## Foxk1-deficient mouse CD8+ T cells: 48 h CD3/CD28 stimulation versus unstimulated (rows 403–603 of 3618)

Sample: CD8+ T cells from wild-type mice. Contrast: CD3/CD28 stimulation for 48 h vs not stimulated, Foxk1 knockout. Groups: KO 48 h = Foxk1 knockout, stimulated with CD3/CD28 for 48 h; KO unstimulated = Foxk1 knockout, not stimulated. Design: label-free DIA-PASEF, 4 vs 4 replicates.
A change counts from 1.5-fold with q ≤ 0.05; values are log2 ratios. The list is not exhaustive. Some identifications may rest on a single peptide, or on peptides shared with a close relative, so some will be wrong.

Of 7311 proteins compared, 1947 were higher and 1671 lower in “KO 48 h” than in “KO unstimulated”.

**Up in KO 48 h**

| Symbol | Description | Log2 ratio | Consistent replicates | q |
| --- | --- | --- | --- | --- |
| Prim2 | DNA primase large subunit | +2.5 | 4/4 | 2e-07 |
| Rrn3 | RNA polymerase I-specific transcription initiation factor RRN3 | +2.5 | 4/4 | 5e-06 |
| Ncapg2 | Condensin-2 complex subunit G2 | +2.5 | 4/4 | 8e-07 |
| Nr4a1 | Nuclear receptor subfamily 4 group A member 1 | +2.5 | 4/4 | 0.001 |
| Mthfd2 | Bifunctional methylenetetrahydrofolate dehydrogenase/cyclohydrolase, mitochondrial | +2.5 | 4/4 | 3e-06 |
| Psat1 | Phosphoserine aminotransferase | +2.5 | 4/4 | 7e-05 |
| Ankrd52 | Serine/threonine-protein phosphatase 6 regulatory ankyrin repeat subunit C | +2.5 | 4/4 | 0.0004 |
| Cdk4 | Cyclin-dependent kinase 4 | +2.4 | 4/4 | 1e-07 |
| Casp3 | Caspase-3 | +2.4 | 4/4 | 2e-06 |
| P4ha1 | Prolyl 4-hydroxylase subunit alpha-1 | +2.4 | 4/4 | 4e-06 |
| Nfat5 | Nuclear factor of activated T-cells 5 | +2.4 | 4/4 | 3e-05 |
| Psd | PH and SEC7 domain-containing protein 1 | +2.4 | 4/4 | 0.001 |
| Dennd4a | DENN/MADD domain containing 4A | +2.4 | 4/4 | 8e-05 |
| Tmem97 | Sigma intracellular receptor 2 | +2.4 | 4/4 | 1e-05 |
| Mettl5 | rRNA N(6)-adenosine-methyltransferase METTL5 | +2.4 | 4/4 | 2e-06 |
| Zng1 | Zinc-regulated GTPase metalloprotein activator 1 | +2.4 | 4/4 | 2e-06 |
| Plek | Pleckstrin | +2.4 | 4/4 | 1e-06 |
| Slc2a1 | Solute carrier family 2, facilitated glucose transporter member 1 | +2.4 | 4/4 | 9e-08 |
| Uck2 | Uridine-cytidine kinase 2 | +2.4 | 4/4 | 5e-07 |
| Tnfrsf18 | Tumor necrosis factor receptor superfamily member 18 | +2.4 | 4/4 | 1e-06 |
| Sdcbp | Syntenin-1 | +2.4 | 4/4 | 1e-05 |
| Grpel2 | GrpE protein homolog 2, mitochondrial | +2.4 | 4/4 | 0.0002 |
| Pola1 | DNA polymerase alpha catalytic subunit | +2.4 | 4/4 | 3e-07 |
| Dsn1 | Kinetochore-associated protein DSN1 homolog | +2.4 | 4/4 | 4e-05 |
| Cenps | Centromere protein S | +2.4 | 4/4 | 5e-05 |
| Aebp2 | Zinc finger protein AEBP2 | +2.4 | 4/4 | 1e-05 |
| Topbp1 | DNA topoisomerase 2-binding protein 1 | +2.4 | 4/4 | 2e-06 |
| Cluh | Clustered mitochondria protein homolog | +2.4 | 4/4 | 1e-06 |
| Tspan31 | Tetraspanin-31 | +2.4 | 4/4 | 5e-06 |
| Naf1 | H/ACA ribonucleoprotein complex non-core subunit NAF1 | +2.3 | 4/4 | 2e-06 |
| Ncapd3 | Condensin-2 complex subunit D3 | +2.3 | 4/4 | 2e-07 |
| Nufip1 | FMR1-interacting protein NUFIP1 | +2.3 | 4/4 | 4e-07 |
| Usp1 | Ubiquitin carboxyl-terminal hydrolase 1 | +2.3 | 4/4 | 2e-05 |
| Rbis | Ribosomal biogenesis factor | +2.3 | 4/4 | 4e-06 |
| Edrf1 | Erythroid differentiation-related factor 1 | +2.3 | 4/4 | 3e-05 |
| Ktn1 | Kinectin 1 | +2.3 | 4/4 | 4e-07 |
| Serpinb6b | NK13 | +2.3 | 4/4 | 2e-07 |
| Stk39 | STE20/SPS1-related proline-alanine-rich protein kinase | +2.3 | 4/4 | 3e-06 |
| Bag2 | BAG family molecular chaperone regulator 2 | +2.3 | 4/4 | 2e-06 |
| Znhit3 | Zinc finger HIT domain-containing protein 3 | +2.3 | 4/4 | 3e-06 |
| Cd28 | T-cell-specific surface glycoprotein CD28 | +2.3 | 4/4 | 9e-07 |
| Aen | Apoptosis-enhancing nuclease | +2.2 | 4/4 | 1e-05 |
| Znhit6 | Box C/D snoRNA protein 1 | +2.2 | 4/4 | 2e-07 |
| Klhdc10 | Kelch domain-containing protein 10 | +2.2 | 4/4 | 0.0001 |
| Cuedc2 | CUE domain-containing protein 2 | +2.2 | 4/4 | 0.001 |
| Dnmt3a | DNA (cytosine-5)-methyltransferase 3A | +2.2 | 4/4 | 1e-07 |
| Cebpb | CCAAT/enhancer-binding protein beta | +2.2 | 4/4 | 3e-05 |
| Tmem70 | Transmembrane protein 70, mitochondrial | +2.2 | 4/4 | 8e-06 |
| Kif22 | Kinesin-like protein KIF22 | +2.2 | 4/4 | 0.005 |
| Rbl1 | Retinoblastoma-like protein 1 | +2.2 | 4/4 | 1e-06 |
| Tex30 | Testis-expressed protein 30 | +2.2 | 4/4 | 2e-07 |
| Cox17 | Cytochrome c oxidase copper chaperone | +2.2 | 4/4 | 0.01 |
| Tgfb1 | Transforming growth factor beta-1 proprotein | +2.2 | 4/4 | 2e-06 |
| Egr1 | Early growth response protein 1 | +2.1 | 4/4 | 4e-05 |
| Mdm4 | Protein Mdm4 | +2.1 | 4/4 | 0.0004 |
| Piezo1 | Piezo-type mechanosensitive ion channel component 1 | +2.1 | 4/4 | 3e-05 |
| Yars1 | Tyrosine--tRNA ligase, cytoplasmic | +2.1 | 4/4 | 0.0004 |
| Pim1 | Serine/threonine-protein kinase pim-1 | +2.1 | 4/4 | 0.0001 |
| Obi1 | ORC ubiquitin ligase 1 | +2.1 | 4/4 | 3e-05 |
| Far1 | Fatty acyl-CoA reductase 1 | +2.1 | 4/4 | 7e-05 |
| Kif20b | Kinesin-like protein KIF20B | +2.1 | 4/4 | 8e-05 |
| Slc12a2 | Solute carrier family 12 member 2 | +2.1 | 4/4 | 1e-05 |
| Pgk2 | Phosphoglycerate kinase 2 | +2.1 | 4/4 | 0.002 |
| Znf609 | Zinc finger protein 609 | +2.1 | 4/4 | 5e-05 |
| Stxbp1 | Syntaxin-binding protein 1 | +2.1 | 4/4 | 0.0001 |
| Acsl4 | Long-chain-fatty-acid--CoA ligase 4 | +2.1 | 4/4 | 2e-07 |
| Zfp36l1 | mRNA decay activator protein ZFP36L1 | +2.1 | 4/4 | 4e-05 |

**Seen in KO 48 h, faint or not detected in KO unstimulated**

| Gene | Description | Replicates detected |
| --- | --- | --- |
| Mastl | Serine/threonine-protein kinase greatwall | 4/4 |
| Cth | Cystathionine gamma-lyase | 4/4 |
| Pcyox1l | Prenylcysteine oxidase 1-like | 4/4 |
| Recql4 | ATP-dependent DNA helicase Q4 | 4/4 |
| Ece1 | Endothelin-converting enzyme 1 | 4/4 |
| Ncs1 | Neuronal calcium sensor 1 | 4/4 |
| Mid1ip1 | Mid1-interacting protein 1 | 4/4 |
| Alpl | Alkaline phosphatase, tissue-nonspecific isozyme | 4/4 |
| Ndfip1 | Nedd4 family interacting protein 1 | 4/4 |
| Rad54l | DNA repair and recombination protein RAD54-like | 4/4 |
| Dctd | Deoxycytidylate deaminase | 4/4 |
| Mms22l | Protein MMS22-like | 4/4 |
| Pkp4 | Plakophilin-4 | 4/4 |
| Kif18b | Kinesin-like protein KIF18B | 4/4 |
| Mmadhc | Cobalamin trafficking protein CblD | 4/4 |
| Pdss2 | All trans-polyprenyl-diphosphate synthase PDSS2 | 4/4 |
| Esco2 | N-acetyltransferase ESCO2 | 4/4 |
| Knl1 | Outer kinetochore KNL1 complex subunit KNL1 | 4/4 |
| Zbtb32 | Zinc finger and BTB domain-containing protein 32 | 4/4 |
| Pros1 | Vitamin K-dependent protein S | 4/4 |
| Ifitm2 | Interferon-induced transmembrane protein 2 | 4/4 |
| Plod2 | Procollagen-lysine,2-oxoglutarate 5-dioxygenase 2 | 4/4 |
| Ahi1 | Jouberin | 4/4 |
| Nrn1 | Neuritin | 4/4 |
| Spin4 | Spindlin-4 | 4/4 |
| Kif14 | Kinesin-like protein KIF14 | 4/4 |
| Dhdds | Dehydrodolichyl diphosphate synthase complex subunit Dhdds | 4/4 |
| Kcnq5 | Potassium voltage-gated channel subfamily KQT member 5 | 4/4 |
| Atf3 | Cyclic AMP-dependent transcription factor ATF-3 | 4/4 |
| Adarb1 | Double-stranded RNA-specific editase 1 | 4/4 |
| Pim2 | Serine/threonine-protein kinase pim-2 | 4/4 |
| Syce2 | Synaptonemal complex central element protein 2 | 4/4 |
| Cish | Cytokine-inducible SH2-containing protein | 4/4 |
| Mtbp | Mdm2-binding protein | 4/4 |
| Kctd17 | Potassium channel tetramerisation domain containing 17 | 4/4 |
| Prelid3b | PRELI domain containing protein 3B | 4/4 |
| Lhpp | Phospholysine phosphohistidine inorganic pyrophosphate phosphatase | 4/4 |
| Alas1 | 5-aminolevulinate synthase, non-specific, mitochondrial | 4/4 |
| Psmc3ip | Homologous-pairing protein 2 homolog | 4/4 |
| Rad54b | DNA repair and recombination protein RAD54B | 4/4 |
| Mis12 | Protein MIS12 homolog | 4/4 |
| Utf1 | Undifferentiated embryonic cell transcription factor 1 | 4/4 |
| Fanca | Fanconi anemia group A protein homolog | 4/4 |
| Pomt1 | Protein O-mannosyl-transferase 1 | 4/4 |
| Crtap | Cartilage-associated protein | 4/4 |
| Bub1 | Mitotic checkpoint serine/threonine-protein kinase BUB1 | 4/4 |
| Galnt3 | Polypeptide N-acetylgalactosaminyltransferase 3 | 4/4 |
| Phf19 | PHD finger protein 19 | 4/4 |
| Cdc7 | Cell division cycle 7-related protein kinase | 4/4 |
| Cul7 | Cullin-7 | 4/4 |
| Nrp1 | Neuropilin-1 | 4/4 |
| Abcg2 | Broad substrate specificity ATP-binding cassette transporter ABCG2 | 4/4 |
| Utp14b | UTP14B small subunit processome component | 4/4 |
| Prr11 | Proline-rich protein 11 | 4/4 |
| Knstrn | Small kinetochore-associated protein | 4/4 |
| Trmo | tRNA (adenine(37)-N6)-methyltransferase | 4/4 |
| Skp2 | S-phase kinase-associated protein 2 | 4/4 |
| Zranb3 | DNA annealing helicase and endonuclease ZRANB3 | 4/4 |
| Ccne2 | G1/S-specific cyclin-E2 | 4/4 |
| Traip | E3 ubiquitin-protein ligase TRAIP | 4/4 |
| Tjp2 | Tight junction protein 2 | 4/4 |
| Apex2 | DNA-(apurinic or apyrimidinic site) endonuclease | 4/4 |
| Vezt | Vezatin | 4/4 |
| Mybl2 | Myb-related protein B | 4/4 |
| Firrm | FIGNL1-interacting regulator of recombination and mitosis | 4/4 |
| Gen1 | Flap endonuclease GEN homolog 1 | 4/4 |
| Chchd10 | Coiled-coil-helix-coiled-coil-helix domain containing 10 | 4/4 |

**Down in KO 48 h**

| Gene | Name | Log2 ratio | Consistent replicates | q |
| --- | --- | --- | --- | --- |
| Cxxc5 | CXXC-type zinc finger protein 5 | -2.2 | 2/2 | 0.02 |
| Cbr1 | Carbonyl reductase [NADPH] 1 | -2.2 | 4/4 | 2e-06 |
| Arhgap4 | Rho GTPase activating protein 4 | -2.2 | 4/4 | 3e-07 |
| Shpk | Sedoheptulokinase | -2.2 | 4/4 | 5e-06 |
| H2-Q7 | H-2 class I histocompatibility antigen, Q7 alpha chain | -2.2 | 4/4 | 3e-06 |
| Znf260 | Zinc finger protein 260 | -2.1 | 4/4 | 0.0006 |
| Glb1 | Beta-galactosidase | -2.1 | 4/4 | 1e-06 |
| Smug1 | Single-strand selective monofunctional uracil DNA glycosylase | -2.1 | 4/4 | 4e-05 |
| Srr | Serine racemase | -2.1 | 3/3 | 0.001 |
| Arrb1 | Beta-arrestin-1 | -2.1 | 4/4 | 1e-06 |
| Ggh | Gamma-glutamyl hydrolase | -2.1 | 4/4 | 5e-05 |
| Sidt1 | SID1 transmembrane family member 1 | -2.1 | 3/3 | 2e-05 |
| Abhd14b | Abhydrolase domain containing 14b | -2.1 | 4/4 | 3e-06 |
| Coro7 | Coronin-7 | -2.1 | 4/4 | 2e-07 |
| Sord | Sorbitol dehydrogenase | -2.1 | 3/3 | 2e-05 |
| Mctp2 | Multiple C2 and transmembrane domain-containing protein 2 | -2.1 | 3/3 | 0.008 |
| Hsd17b11 | Estradiol 17-beta-dehydrogenase 11 | -2.1 | 4/4 | 1e-06 |
| Asah1 | Acid ceramidase | -2.1 | 4/4 | 0.0001 |
| Selenow | Selenoprotein W | -2.1 | 4/4 | 1e-06 |
| Oasl1 | 2'-5'-oligoadenylate synthase-like protein 1 | -2.1 | 3/3 | 0.0002 |
| Pptc7 | Protein phosphatase PTC7 homolog | -2.1 | 4/4 | 6e-05 |
| Sun2 | SUN domain-containing protein 2 | -2.1 | 4/4 | 4e-07 |
| Eeig1 | Early estrogen-induced gene 1 protein | -2.1 | 4/4 | 7e-06 |
| Dpp7 | Dipeptidyl peptidase 2 | -2.1 | 4/4 | 6e-06 |
| Scml4 | Sex comb on midleg-like protein 4 | -2.1 | 3/3 | 0.0003 |
| Gm2a | Ganglioside GM2 activator | -2.1 | 4/4 | 0.0002 |
| Ctsa | Lysosomal protective protein | -2.1 | 4/4 | 5e-06 |
| Mtatp8 | ATP synthase F(0) complex subunit 8 | -2.1 | 4/4 | 0.02 |
| Tpp1 | Tripeptidyl-peptidase 1 | -2.1 | 4/4 | 1e-05 |
| Oas3 | 2'-5'-oligoadenylate synthase 3 | -2.0 | 4/4 | 2e-05 |
| Slc9a9 | Sodium/hydrogen exchanger 9 | -2.0 | 2/2 | 0.009 |
| Ablim1 | Actin-binding LIM protein 1 | -2.0 | 4/4 | 1e-06 |
| Arhgdib | Rho GDP-dissociation inhibitor 2 | -2.0 | 4/4 | 3e-06 |
| Prkd2 | Serine/threonine-protein kinase D2 | -2.0 | 4/4 | 3e-06 |
| Arhgap15 | Rho GTPase-activating protein 15 | -2.0 | 4/4 | 4e-07 |
| Eme2 | Structure-specific endonuclease subunit EME2 | -2.0 | 2/2 | 0.004 |
| Glyctk | Glycerate kinase | -2.0 | 4/4 | 2e-05 |
| Rassf2 | Ras association domain-containing protein 2 | -2.0 | 4/4 | 9e-07 |
| Tmsb10 | Thymosin beta-10 | -2.0 | 4/4 | 0.008 |
| Cdkn2c | Cyclin-dependent kinase 4 inhibitor C | -2.0 | 4/4 | 0.0001 |
| Nemp2 | Nuclear envelope integral membrane protein 2 | -2.0 | 2/2 | 0.0006 |
| Atp5pf | ATP synthase peripheral stalk subunit F6, mitochondrial | -2.0 | 3/3 | 0.001 |
| Cirbp | Cold-inducible RNA-binding protein | -2.0 | 4/4 | 1e-05 |
| Myl12a | Myosin, light chain 12A, regulatory, non-sarcomeric | -2.0 | 4/4 | 0.0006 |
| H1-0 | Histone H1.0 | -2.0 | 4/4 | 3e-06 |
| Tmem43 | Transmembrane protein 43 | -2.0 | 4/4 | 1e-06 |
| Actn1 | Alpha-actinin-1 | -2.0 | 4/4 | 2e-07 |
| Fgd3 | FYVE, RhoGEF and PH domain containing 3 | -2.0 | 4/4 | 1e-06 |
| Gata3 | Trans-acting T-cell-specific transcription factor GATA-3 | -2.0 | 4/4 | 0.0002 |
| Arhgap45 | Rho GTPase activating protein 45 | -2.0 | 4/4 | 8e-07 |
| Cmas | N-acylneuraminate cytidylyltransferase | -2.0 | 4/4 | 1e-06 |
| Senp7 | Sentrin-specific protease 7 | -2.0 | 4/4 | 3e-06 |
| Dffb | DNA fragmentation factor subunit beta | -2.0 | 4/4 | 2e-06 |
| Pycard | Apoptosis-associated speck-like protein containing a CARD | -2.0 | 4/4 | 2e-05 |
| Rps6ka5 | Ribosomal protein S6 kinase alpha-5 | -2.0 | 4/4 | 6e-06 |
| Crip1 | Cysteine-rich protein 1 | -2.0 | 4/4 | 4e-06 |
| Map2k6 | Dual specificity mitogen-activated protein kinase kinase 6 | -2.0 | 4/4 | 1e-05 |
| Tmx4 | Thioredoxin-related transmembrane protein 4 | -2.0 | 4/4 | 3e-06 |
| Dgat1 | Diacylglycerol O-acyltransferase 1 | -2.0 | 2/2 | 0.0008 |
| Thumpd2 | U6 snRNA (guanine-N(2))-methyltransferase THUMPD2 | -2.0 | 4/4 | 9e-07 |
| Zbp1 | Z-DNA-binding protein 1 | -2.0 | 4/4 | 2e-06 |
| Tbc1d10c | Carabin | -2.0 | 4/4 | 0.0001 |
| Hid1 | Protein HID1 | -2.0 | 4/4 | 3e-07 |
| Tmsb15l | Thymosin beta 15b like | -2.0 | 3/3 | 0.001 |
| Acaa2 | 3-ketoacyl-CoA thiolase, mitochondrial | -2.0 | 4/4 | 3e-07 |
| Napsa | Napsin-A | -2.0 | 3/3 | 0.003 |
| Hbp1 | HMG box-containing protein 1 | -2.0 | 2/2 | 0.0009 |